== Eukaryotic translation initiation factor 3 subunit B (eIF3-S9), Aedes aegypti ==

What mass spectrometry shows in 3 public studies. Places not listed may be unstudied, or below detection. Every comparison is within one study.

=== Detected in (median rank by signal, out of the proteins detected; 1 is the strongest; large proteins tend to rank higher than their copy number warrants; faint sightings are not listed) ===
* midgut | rank 380 of 2900 (1 study)
* embryo (Aedes aegypti with Wolbachia pipientis) | rank 270 of 1000 (1 study)
* testis (Aedes aegypti with Wolbachia pipientis) | rank 590 of 2400 (1 study)
* Aag-2 cells | rank 890 of 1400 (1 study)